PRP11 Pre-mRNA-splicing factor PRP11, Saccharomyces cerevisiae [Q07350]

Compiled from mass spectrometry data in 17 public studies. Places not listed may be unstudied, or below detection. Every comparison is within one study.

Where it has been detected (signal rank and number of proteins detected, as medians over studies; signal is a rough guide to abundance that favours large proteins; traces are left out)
cultured cells — no. 2400 of 4100 (13 studies, middle half 2100 to 2500)

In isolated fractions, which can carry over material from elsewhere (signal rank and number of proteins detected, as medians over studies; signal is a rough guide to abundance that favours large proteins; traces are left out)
cultured cells, chromatin — no. 1100 of 4000 (1 study)

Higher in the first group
nitrogen limitation (C/N 50) vs carbon limitation, in Saccharomyces cerevisiae chemostat cultures at dilution rate 0.2 per hour: 1.6× (n=2)

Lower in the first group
tunicamycin (4 h) vs untreated, in wild-type Saccharomyces cerevisiae cells grown in SCD medium: 2.4× (n=4)
8 mM DTT (2 h) vs untreated, in whole-cell homogenate of Saccharomyces cerevisiae (strain SSY122) cells grown in SCD medium: quantified only in untreated (n=3)
2 ug/ml tunicamycin (3 h) vs untreated, in whole-cell homogenate of Saccharomyces cerevisiae (strain SSY122) cells grown in SCD medium: quantified only in untreated (n=3)